== Protein content of Listeria monocytogenes strain EGD-e cells (1 to 412 of 2062) ==

Whole cells of Listeria monocytogenes EGD-e, the sequenced serotype 1/2a laboratory reference strain, were lysed and digested, and the peptides were analysed by label-free data-independent mass spectrometry. Proteins were identified against the reference L. monocytogenes protein database, which is annotated from this strain. L. monocytogenes is a Gram-positive food-borne pathogen that causes listeriosis.

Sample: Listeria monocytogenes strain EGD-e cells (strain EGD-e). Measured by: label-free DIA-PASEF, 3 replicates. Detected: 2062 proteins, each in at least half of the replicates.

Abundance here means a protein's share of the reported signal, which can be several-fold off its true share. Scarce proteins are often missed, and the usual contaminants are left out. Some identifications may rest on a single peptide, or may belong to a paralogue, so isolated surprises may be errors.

1. fbaA FbaA protein | 16000 ppm
2. gap Glyceraldehyde-3-phosphate dehydrogenase | 15000 ppm
3. eno Enolase | 12000 ppm
4. rplD Large ribosomal subunit protein uL4 | 12000 ppm
5. fusA Elongation factor G | 12000 ppm
6. rplU Large ribosomal subunit protein bL21 | 11000 ppm
7. tuf Elongation factor Tu | 11000 ppm
8. rplF Large ribosomal subunit protein uL6 | 10000 ppm
9. lmo2637 Lmo2637 protein | 10000 ppm
10. rpsE Small ribosomal subunit protein uS5 | 10000 ppm
11. rplP Large ribosomal subunit protein uL16 | 9800 ppm
12. lmo0127 Lmo0127 protein | 8500 ppm
13. rpsK Small ribosomal subunit protein uS11 | 8400 ppm
14. rpsJ Small ribosomal subunit protein uS10 | 8100 ppm
15. lmo0355 Lmo0355 protein | 7900 ppm
16. rpsC Small ribosomal subunit protein uS3 | 7700 ppm
17. rplS Large ribosomal subunit protein bL19 | 7700 ppm
18. rplM Large ribosomal subunit protein uL13 | 7400 ppm
19. rpsS Small ribosomal subunit protein uS19 | 7000 ppm
20. ptsI Phosphoenolpyruvate-protein phosphotransferase | 6900 ppm
21. pgk Phosphoglycerate kinase | 6800 ppm
22. rpsG Small ribosomal subunit protein uS7 | 6800 ppm
23. pykA Pyruvate kinase | 6700 ppm
24. lmo2196 Lmo2196 protein | 6500 ppm
25. rplO Large ribosomal subunit protein uL15 | 6400 ppm
26. ptsH Phosphocarrier protein HPr | 6300 ppm
27. rpsM Small ribosomal subunit protein uS13 | 5900 ppm
28. groEL Chaperonin GroEL | 5800 ppm
29. pflB Formate acetyltransferase | 5700 ppm
30. prsA2 Foldase protein PrsA 2 | 5600 ppm
31. rpmA Large ribosomal subunit protein bL27 | 5600 ppm
32. prs1 Ribose-phosphate pyrophosphokinase 1 | 5500 ppm
33. tpiA1 Triosephosphate isomerase 1 | 5300 ppm
34. guaB Inosine-5'-monophosphate dehydrogenase | 5200 ppm
35. rplK Large ribosomal subunit protein uL11 | 5200 ppm
36. uvrA UvrABC system protein A | 5100 ppm
37. recA Protein RecA | 5100 ppm
38. pdhA Pyruvate dehydrogenase E1 component subunit alpha | 5100 ppm
39. pgi Glucose-6-phosphate isomerase | 5000 ppm
40. lmo2155 Ribonucleoside-diphosphate reductase | 5000 ppm
41. tsf Elongation factor Ts | 5000 ppm
42. rpoB DNA-directed RNA polymerase subunit beta | 4900 ppm
43. fruA FruA protein | 4800 ppm
44. cysK Cysteine synthase | 4800 ppm
45. frr Ribosome-recycling factor | 4700 ppm
46. atpA2 ATP synthase subunit alpha 2 | 4700 ppm
47. glnA Glutamine synthetase | 4700 ppm
48. tilS/hprT Bifunctional protein TilS/HprT | 4600 ppm
49. rpsL Small ribosomal subunit protein uS12 | 4600 ppm
50. kat Catalase | 4600 ppm
51. rplE Large ribosomal subunit protein uL5 | 4500 ppm
52. lmo0558 Lmo0558 protein | 4500 ppm
53. lmo0129 Lmo0129 protein | 4400 ppm
54. lmaA Antigen A | 4400 ppm
55. pfkA ATP-dependent 6-phosphofructokinase | 4400 ppm
56. rplB Large ribosomal subunit protein uL2 | 3900 ppm
57. pflA Formate acetyltransferase | 3900 ppm
58. atpD2 ATP synthase subunit beta 2 | 3800 ppm
59. tig Trigger factor | 3700 ppm
60. rplA Large ribosomal subunit protein uL1 | 3600 ppm
61. groES Co-chaperonin GroES | 3600 ppm
62. rplR Large ribosomal subunit protein uL18 | 3600 ppm
63. gpmI 2,3-bisphosphoglycerate-independent phosphoglycerate mutase | 3500 ppm
64. dnaK Chaperone protein DnaK | 3500 ppm
65. lmo2154 Ribonucleoside-diphosphate reductase subunit beta | 3400 ppm
66. rplJ Large ribosomal subunit protein uL10 | 3400 ppm
67. ldh1 L-lactate dehydrogenase 1 | 3400 ppm
68. mreB Cell shape-determining protein MreB | 3300 ppm
69. rpsH Small ribosomal subunit protein uS8 | 3300 ppm
70. rplW Large ribosomal subunit protein uL23 | 3200 ppm
71. lmo1634 Aldehyde-alcohol dehydrogenase | 3200 ppm
72. codY Global transcriptional regulator CodY | 3200 ppm
73. tcsA CD4+ T-cell-stimulating antigen | 3200 ppm
74. rplN Large ribosomal subunit protein uL14 | 3200 ppm
75. gatB Aspartyl/glutamyl-tRNA(Asn/Gln) amidotransferase subunit B | 3200 ppm
76. cshA ATP-dependent RNA helicase CshA | 3100 ppm
77. lmo2638 NADH:ubiquinone reductase (non-electrogenic) | 3000 ppm
78. guaA GMP synthase [glutamine-hydrolyzing] | 2900 ppm
79. pyrG CTP synthase | 2900 ppm
80. rpsI Small ribosomal subunit protein uS9 | 2800 ppm
81. ftsH ATP-dependent zinc metalloprotease FtsH | 2800 ppm
82. lmo2026 Putative peptidoglycan bound protein (LPXTG motif) | 2800 ppm
83. lmo1601 Lmo1601 protein | 2700 ppm
84. pdhC Dihydrolipoamide acetyltransferase component of pyruvate dehydrogenase complex | 2700 ppm
85. tkt Transketolase | 2700 ppm
86. ackA1 Acetate kinase 1 | 2600 ppm
87. dapH 2,3,4,5-tetrahydropyridine-2,6-dicarboxylate N-acetyltransferase | 2600 ppm
88. secD Multifunctional fusion protein | 2600 ppm
89. lmo1580 Universal stress protein | 2500 ppm
90. rpsD Small ribosomal subunit protein uS4 | 2500 ppm
91. floA Flotillin-like protein FloA | 2500 ppm
92. lmo1431 Lmo1431 protein | 2500 ppm
93. rpsQ Small ribosomal subunit protein uS17 | 2500 ppm
94. rpmI Large ribosomal subunit protein bL35 | 2400 ppm
95. rpsB Small ribosomal subunit protein uS2 | 2300 ppm
96. lmo0135 Lmo0135 protein | 2300 ppm
97. lmo1938 Lmo1938 protein | 2300 ppm
98. rpmE2 Large ribosomal subunit protein bL31B | 2200 ppm
99. lmo2201 3-oxoacyl-[acyl-carrier-protein] synthase 2 | 2200 ppm
100. rplV Large ribosomal subunit protein uL22 | 2200 ppm
101. rplI Large ribosomal subunit protein bL9 | 2200 ppm
102. rplT Large ribosomal subunit protein bL20 | 2200 ppm
103. asnS Asparagine--tRNA ligase | 2200 ppm
104. rpmB Large ribosomal subunit protein bL28 | 2100 ppm
105. lmo1620 Lmo1620 protein | 2100 ppm
106. pycA Pyruvate carboxylase | 2100 ppm
107. ccpA Catabolite control protein A | 2100 ppm
108. rpsU Small ribosomal subunit protein bS21 | 2100 ppm
109. lmo0898 Lmo0898 protein | 2100 ppm
110. hup Hup protein | 2000 ppm
111. lmo2814 Lmo2814 protein | 2000 ppm
112. pheS Phenylalanine--tRNA ligase alpha subunit | 2000 ppm
113. purA Adenylosuccinate synthetase | 2000 ppm
114. lmo2475 Phosphoglucomutase | 2000 ppm
115. PdhB PdhB protein | 2000 ppm
116. lmo0096 PTS system mannose-specific EIIAB component | 1900 ppm
117. rpoA DNA-directed RNA polymerase subunit alpha | 1900 ppm
118. divIVA DivIVA protein | 1900 ppm
119. lmo0218 Polyribonucleotide nucleotidyltransferase domain present | 1900 ppm
120. lmo1711 Lmo1711 protein | 1900 ppm
121. lmo1077 Lmo1077 protein | 1900 ppm
122. lmo0978 Branched-chain-amino-acid aminotransferase | 1800 ppm
123. valS Valine--tRNA ligase | 1800 ppm
124. ansB asparagine synthase (glutamine-hydrolyzing) | 1800 ppm
125. lmo2691 Peptidoglycan hydrolase | 1800 ppm
126. lmo0279 Lmo0279 protein | 1800 ppm
127. adk Adenylate kinase | 1800 ppm
128. lmo1941 Lmo1941 protein | 1800 ppm
129. sigA RNA polymerase sigma factor SigA | 1700 ppm
130. lmo2414 Lmo2414 protein | 1700 ppm
131. lmo0961 Lmo0961 protein | 1700 ppm
132. rplY Large ribosomal subunit protein bL25 | 1700 ppm
133. azoR2 FMN-dependent NADH:quinone oxidoreductase 2 | 1700 ppm
134. ppaC Probable manganese-dependent inorganic pyrophosphatase | 1700 ppm
135. rpsT Small ribosomal subunit protein bS20 | 1600 ppm
136. rpmG1 Large ribosomal subunit protein bL33A | 1600 ppm
137. mntA Manganese-binding lipoprotein MntA | 1600 ppm
138. citC Isocitrate dehydrogenase | 1600 ppm
139. rpmC Large ribosomal subunit protein uL29 | 1600 ppm
140. lmo1351 Lmo1351 protein | 1600 ppm
141. pheT Phenylalanine--tRNA ligase beta subunit | 1600 ppm
142. nusA Transcription termination/antitermination protein NusA | 1600 ppm
143. zwf Glucose-6-phosphate 1-dehydrogenase | 1500 ppm
144. rny Ribonuclease Y | 1500 ppm
145. der GTPase Der | 1500 ppm
146. dps DNA protection during starvation protein | 1500 ppm
147. hemL1 Glutamate-1-semialdehyde 2,1-aminomutase 1 | 1500 ppm
148. ileS Isoleucine--tRNA ligase | 1500 ppm
149. tyrS Tyrosine--tRNA ligase | 1500 ppm
150. dnaN Beta sliding clamp | 1500 ppm
151. menB 1,4-dihydroxy-2-naphthoyl-CoA synthase | 1500 ppm
152. rpoZ DNA-directed RNA polymerase subunit omega | 1500 ppm
153. rpsO Small ribosomal subunit protein uS15 | 1500 ppm
154. pta Phosphate acetyltransferase | 1400 ppm
155. lmo0098 Lmo0098 protein | 1400 ppm
156. secA1 Protein translocase subunit SecA 1 | 1400 ppm
157. lysS Lysine--tRNA ligase | 1400 ppm
158. lmo1603 Lmo1603 protein | 1400 ppm
159. PdhD Dihydrolipoyl dehydrogenase | 1400 ppm
160. uvrB UvrABC system protein B | 1400 ppm
161. gatA Glutamyl-tRNA(Gln) amidotransferase subunit A | 1400 ppm
162. tarI Ribitol-5-phosphate cytidylyltransferase | 1400 ppm
163. spoVG1 Putative septation protein SpoVG 1 | 1400 ppm
164. lmo1529 Lmo1529 protein | 1400 ppm
165. mntB Manganese transport system ATP-binding protein MntB | 1400 ppm
166. pepT Peptidase T | 1400 ppm
167. atpF ATP synthase subunit b | 1300 ppm
168. lmo2754 serine-type D-Ala-D-Ala carboxypeptidase | 1300 ppm
169. cshB DEAD-box ATP-dependent RNA helicase CshB | 1300 ppm
170. lmo2411 Lmo2411 protein | 1300 ppm
171. rplQ Large ribosomal subunit protein bL17 | 1300 ppm
172. bipA Large ribosomal subunit assembly factor BipA | 1300 ppm
173. lmo1376 6-phosphogluconate dehydrogenase, decarboxylating | 1300 ppm
174. rplC Large ribosomal subunit protein uL3 | 1300 ppm
175. glmS Glutamine--fructose-6-phosphate aminotransferase [isomerizing] | 1300 ppm
176. lmo1008 Lmo1008 protein | 1300 ppm
177. clpP ATP-dependent Clp protease proteolytic subunit | 1300 ppm
178. lmo1814 Lmo1814 protein | 1300 ppm
179. glmM Phosphoglucosamine mutase | 1300 ppm
180. fabD Malonyl CoA-acyl carrier protein transacylase | 1300 ppm
181. thiD pyridoxal kinase | 1200 ppm
182. alaS Alanine--tRNA ligase | 1200 ppm
183. ftsZ Cell division protein FtsZ | 1200 ppm
184. mscL Large-conductance mechanosensitive channel | 1200 ppm
185. lmo2829 Lmo2829 protein | 1200 ppm
186. lmo2192 Lmo2192 protein | 1200 ppm
187. panB 3-methyl-2-oxobutanoate hydroxymethyltransferase | 1200 ppm
188. lmo0823 Lmo0823 protein | 1200 ppm
189. thrC Threonine synthase | 1200 ppm
190. atpG ATP synthase gamma chain | 1200 ppm
191. lmo0443 Regulatory protein MsrR | 1200 ppm
192. ftsE Cell division ATP-binding protein FtsE | 1200 ppm
193. hemL2 Glutamate-1-semialdehyde 2,1-aminomutase 2 | 1100 ppm
194. pnp Polyribonucleotide nucleotidyltransferase | 1100 ppm
195. deoC Deoxyribose-phosphate aldolase | 1100 ppm
196. ychF Ribosome-binding ATPase YchF | 1100 ppm
197. gyrB DNA gyrase subunit B | 1100 ppm
198. metK S-adenosylmethionine synthase | 1100 ppm
199. infC Translation initiation factor IF-3 | 1100 ppm
200. atpH ATP synthase subunit delta | 1100 ppm
201. ftsY Signal recognition particle receptor FtsY | 1100 ppm
202. rpoC DNA-directed RNA polymerase subunit beta' | 1100 ppm
203. rpsP Small ribosomal subunit protein bS16 | 1100 ppm
204. lmo1297 Lmo1297 protein | 1100 ppm
205. rpmD Large ribosomal subunit protein uL30 | 1100 ppm
206. upp Uracil phosphoribosyltransferase | 1100 ppm
207. lmo1578 Lmo1578 protein | 1000 ppm
208. metG Methionine--tRNA ligase | 1000 ppm
209. resD ResD protein | 1000 ppm
210. murD UDP-N-acetylmuramoylalanine--D-glutamate ligase | 1000 ppm
211. lmo1493 Lmo1493 protein | 1000 ppm
212. deoD Purine nucleoside phosphorylase DeoD-type | 1000 ppm
213. lmo0783 Lmo0783 protein | 1000 ppm
214. lmo0955 Lmo0955 protein | 1000 ppm
215. ligA DNA ligase | 1000 ppm
216. pcrA ATP-dependent DNA helicase | 1000 ppm
217. plsX Phosphate acyltransferase | 1000 ppm
218. lmo0241 Lmo0241 protein | 1000 ppm
219. lmo0121 Lmo0121 protein | 990 ppm
220. lmo2248 Lmo2248 protein | 990 ppm
221. gbuA Quaternary amine transport ATP-binding protein | 990 ppm
222. proS Proline--tRNA ligase | 980 ppm
223. pgdA Peptidoglycan-N-acetylglucosamine deacetylase PgdA | 980 ppm
224. purB Adenylosuccinate lyase | 980 ppm
225. mnmA tRNA-specific 2-thiouridylase MnmA | 980 ppm
226. lmo2193 Lmo2193 protein | 980 ppm
227. lmaB Antigen B | 970 ppm
228. hemB Delta-aminolevulinic acid dehydratase | 970 ppm
229. rplL Large ribosomal subunit protein bL12 | 960 ppm
230. lmo1339 Glucokinase | 950 ppm
231. folD Bifunctional protein FolD | 940 ppm
232. era GTPase Era | 940 ppm
233. fabH Beta-ketoacyl-[acyl-carrier-protein] synthase III | 940 ppm
234. lmo1710 Flavodoxin | 930 ppm
235. gyrA DNA gyrase subunit A | 930 ppm
236. lmo0641 Probable cadmium-transporting ATPase | 930 ppm
237. fruB Tagatose-6-phosphate kinase | 930 ppm
238. glmU Bifunctional protein GlmU | 920 ppm
239. gltX Glutamate--tRNA ligase | 920 ppm
240. thiI Probable tRNA sulfurtransferase | 920 ppm
241. aspS Aspartate--tRNA ligase | 900 ppm
242. lmo1236 Lmo1236 protein | 900 ppm
243. dapB 4-hydroxy-tetrahydrodipicolinate reductase | 890 ppm
244. lmo0152 Lmo0152 protein | 890 ppm
245. mltG Endolytic murein transglycosylase | 880 ppm
246. parC DNA topoisomerase 4 subunit A | 880 ppm
247. cysS Cysteine--tRNA ligase | 870 ppm
248. clpC Endopeptidase Clp ATP-binding chain C | 870 ppm
249. sodA Superoxide dismutase [Mn] | 870 ppm
250. grpE Protein GrpE | 870 ppm
251. lmo1257 Lmo1257 protein | 860 ppm
252. lacD Tagatose 1,6-diphosphate aldolase | 860 ppm
253. lmo2089 Lmo2089 protein | 840 ppm
254. leuS Leucine--tRNA ligase | 840 ppm
255. asd Aspartate-semialdehyde dehydrogenase | 840 ppm
256. clpX ATP-dependent Clp protease ATP-binding subunit ClpX | 830 ppm
257. lmo2389 Lmo2389 protein | 830 ppm
258. lmo0413 Lmo0413 protein | 830 ppm
259. lmo0791 Lmo0791 protein | 820 ppm
260. rpmJ Large ribosomal subunit protein bL36 | 820 ppm
261. lmo0706 Lmo0706 protein | 820 ppm
262. glpK Glycerol kinase | 820 ppm
263. rnj Ribonuclease J | 820 ppm
264. mbl Cell shape-determining protein MreB | 810 ppm
265. lmo1423 Lmo1423 protein | 810 ppm
266. lmo0132 Lmo0132 protein | 810 ppm
267. lmo2657 Deoxyguanosinetriphosphate triphosphohydrolase-like protein | 800 ppm
268. lmo1666 Peptidoglycan linked protein (LPxTG) | 800 ppm
269. lmo1858 Lmo1858 protein | 800 ppm
270. rpmF2 Large ribosomal subunit protein bL32B | 800 ppm
271. aspB Aminotransferase | 790 ppm
272. murC UDP-N-acetylmuramate--L-alanine ligase | 780 ppm
273. rpoY DNA-directed RNA polymerase subunit epsilon | 770 ppm
274. lemA Listeria epitope LemA | 770 ppm
275. lmo1415 Lmo1415 protein | 760 ppm
276. lmo0857 Lmo0857 protein | 760 ppm
277. lmo1647 Lmo1647 protein | 760 ppm
278. dnaJ Chaperone protein DnaJ | 760 ppm
279. rnr Ribonuclease R | 750 ppm
280. rbfA Ribosome-binding factor A | 750 ppm
281. lmo1354 Lmo1354 protein | 740 ppm
282. lmo1863 DegV domain-containing protein lmo1863 | 740 ppm
283. rplX Large ribosomal subunit protein uL24 | 740 ppm
284. lmo2469 Lmo2469 protein | 740 ppm
285. lmo1491 Lmo1491 protein | 740 ppm
286. lmo1357 Biotin carboxylase | 730 ppm
287. lmo1489 Lmo1489 protein | 730 ppm
288. lmo0848 Lmo0848 protein | 730 ppm
289. aroC Chorismate synthase | 730 ppm
290. lmo2114 Lmo2114 protein | 720 ppm
291. minD Septum site-determining protein MinD | 720 ppm
292. aroA 3-phosphoshikimate 1-carboxyvinyltransferase | 720 ppm
293. prs2 Putative ribose-phosphate pyrophosphokinase 2 | 720 ppm
294. lmo0982 Lmo0982 protein | 710 ppm
295. tarJ Ribulose-5-phosphate reductase | 710 ppm
296. hisC Histidinol-phosphate aminotransferase | 710 ppm
297. trpS Tryptophan--tRNA ligase | 710 ppm
298. lmo0119 Lmo0119 protein | 700 ppm
299. rpsR Small ribosomal subunit protein bS18 | 700 ppm
300. topA DNA topoisomerase 1 | 690 ppm
301. clpB Chaperone protein ClpB | 680 ppm
302. spoVG2 Putative septation protein SpoVG 2 | 680 ppm
303. lmo2703 Nucleoid-associated protein lmo2703 | 680 ppm
304. lmo0488 Lmo0488 protein | 670 ppm
305. trxA Thioredoxin | 670 ppm
306. map Methionine aminopeptidase | 670 ppm
307. hom Homoserine dehydrogenase | 670 ppm
308. pyrH Uridylate kinase | 660 ppm
309. lmo0354 Lmo0354 protein | 660 ppm
310. infA Translation initiation factor IF-1 | 650 ppm
311. mntH Divalent metal cation transporter MntH | 650 ppm
312. argS Arginine--tRNA ligase | 650 ppm
313. coaBC Coenzyme A biosynthesis bifunctional protein CoaBC | 650 ppm
314. clpE ATP-dependent protease | 650 ppm
315. lmo0120 Lmo0120 protein | 650 ppm
316. dapA 4-hydroxy-tetrahydrodipicolinate synthase | 650 ppm
317. hpf Ribosome hibernation promoting factor | 640 ppm
318. mnmG tRNA uridine 5-carboxymethylaminomethyl modification enzyme MnmG | 640 ppm
319. lmo0534 UPF0210 protein lmo0534 | 640 ppm
320. infB Translation initiation factor IF-2 | 640 ppm
321. lmo0970 Enoyl-[acyl-carrier-protein] reductase | 640 ppm
322. lmo2376 Peptidyl-prolyl cis-trans isomerase | 630 ppm
323. lmo0617 Lmo0617 protein | 630 ppm
324. namA NADPH dehydrogenase | 620 ppm
325. lmo2415 Lmo2415 protein | 620 ppm
326. lmo2518 Lmo2518 protein | 620 ppm
327. purL Phosphoribosylformylglycinamidine synthase subunit PurL | 620 ppm
328. lmo2188 Oligopeptidase F | 620 ppm
329. lmo1081 Glucose-1-phosphate thymidylyltransferase | 620 ppm
330. lmo1757 Lmo1757 protein | 620 ppm
331. gpmA 2,3-bisphosphoglycerate-dependent phosphoglycerate mutase | 610 ppm
332. lmo0557 Lmo0557 protein | 610 ppm
333. lmo0664 Acetyltransferase | 610 ppm
334. thyA Thymidylate synthase | 610 ppm
335. lmo1392 Lmo1392 protein | 600 ppm
336. lmo1659 Lmo1659 protein | 600 ppm
337. egtUBC Probable ergothioneine transporter EgtUBC | 600 ppm
338. serS Serine--tRNA ligase | 600 ppm
339. lmo0560 Glutamate dehydrogenase | 600 ppm
340. lmo1579 Alanine dehydrogenase | 590 ppm
341. lmo2149 Lmo2149 protein | 580 ppm
342. rpsF Small ribosomal subunit protein bS6 | 580 ppm
343. mutL DNA mismatch repair protein MutL | 580 ppm
344. lmo2168 Aldoketomutase | 580 ppm
345. lmo1333 Lmo1333 protein | 580 ppm
346. pdxS Pyridoxal 5'-phosphate synthase subunit PdxS | 570 ppm
347. lmo1871 Lmo1871 protein | 570 ppm
348. cmk Cytidylate kinase | 570 ppm
349. lmo2752 Lmo2752 protein | 570 ppm
350. lmo0179 Lmo0179 protein | 570 ppm
351. atpE ATP synthase subunit c | 570 ppm
352. lmo2417 Lipoprotein | 570 ppm
353. prfB Peptide chain release factor 2 | 570 ppm
354. glyS Glycine--tRNA ligase beta subunit | 570 ppm
355. radA DNA repair protein RadA | 560 ppm
356. fabG 3-oxoacyl-[acyl-carrier-protein] reductase | 560 ppm
357. lmo2199 Lmo2199 protein | 560 ppm
358. tpx Thiol peroxidase | 560 ppm
359. pbpA Penicillin-binding protein 1A | 550 ppm
360. parB Partition protein ParB homolg | 550 ppm
361. ffh Signal recognition particle protein | 550 ppm
362. lmo0125 Lmo0125 protein | 550 ppm
363. lmo1815 Lmo1815 protein | 540 ppm
364. rpsZ Small ribosomal subunit protein uS14B | 540 ppm
365. lmo1966 Lmo1966 protein | 540 ppm
366. lmo2370 cysteine-S-conjugate beta-lyase | 540 ppm
367. rpmG2 Large ribosomal subunit protein bL33B | 540 ppm
368. lmo2194 Lmo2194 protein | 530 ppm
369. lmo1436 Aspartokinase | 530 ppm
370. lmo1855 Lmo1855 protein | 520 ppm
371. lmo1084 dTDP-4-dehydrorhamnose reductase | 520 ppm
372. polC DNA polymerase III PolC-type | 520 ppm
373. lmo1722 Lmo1722 protein | 520 ppm
374. lmo0653 Lmo0653 protein | 520 ppm
375. lmo2426 Lmo2426 protein | 520 ppm
376. ftsA Cell division protein FtsA | 510 ppm
377. lmo2079 Lmo2079 protein | 510 ppm
378. lmo0356 Lmo0356 protein | 510 ppm
379. lmo2291 Major tail shaft protein | 500 ppm
380. lmo2701 Lmo2701 protein | 500 ppm
381. topB DNA topoisomerase 3 | 500 ppm
382. ldh2 L-lactate dehydrogenase 2 | 490 ppm
383. gpsA Glycerol-3-phosphate dehydrogenase [NAD(P)+] | 490 ppm
384. psuG Pseudouridine-5'-phosphate glycosidase | 490 ppm
385. mreC Cell shape-determining protein MreC | 480 ppm
386. lmo2487 Lmo2487 protein | 480 ppm
387. lmo1637 Lmo1637 protein | 480 ppm
388. cpfC Coproporphyrin III ferrochelatase | 480 ppm
389. fur Fur protein | 480 ppm
390. ftsX Cell division protein FtsX | 480 ppm
391. lmo1082 dTDP-4-dehydrorhamnose 3,5-epimerase | 480 ppm
392. lmo2275 Portein gp28 | 480 ppm
393. rsmG Ribosomal RNA small subunit methyltransferase G | 480 ppm
394. lmo1820 Serine/threonine-protein kinase PrkC | 470 ppm
395. lmo1468 Lmo1468 protein | 470 ppm
396. lmo2223 UPF0342 protein lmo2223 | 470 ppm
397. lmo0287 Transcriptional regulatory protein WalR | 470 ppm
398. greA Transcription elongation factor GreA | 460 ppm
399. lmo0432 Uncharacterized oxidoreductase Lmo0432 | 460 ppm
400. lmo2371 Putative hemin transport system permease protein HrtB | 460 ppm
401. lmo1254 Alpha,alpha-phosphotrehalase | 450 ppm
402. secE Protein translocase subunit SecE | 450 ppm
403. prfC Peptide chain release factor 3 | 450 ppm
404. lmo2195 Lmo2195 protein | 450 ppm
405. citB Aconitate hydratase | 450 ppm
406. menF isochorismate synthase | 450 ppm
407. lmo2312 Lmo2312 protein | 450 ppm
408. lmo0272 Lmo0272 protein | 440 ppm
409. carB Carbamoyl phosphate synthase large chain | 440 ppm
410. lmo0193 Lmo0193 protein | 440 ppm
411. nusG Transcription termination/antitermination protein NusG | 440 ppm
412. lmo2690 Lmo2690 protein | 440 ppm

The most abundant proteins are glycolytic enzymes (fructose-bisphosphate aldolase, glyceraldehyde-3-phosphate dehydrogenase, enolase, phosphoglycerate kinase, pyruvate kinase), elongation factors Tu and G, and many ribosomal proteins. The phosphotransferase sugar-uptake proteins HPr and enzyme I also rank high, as expected for a fermentative Firmicute.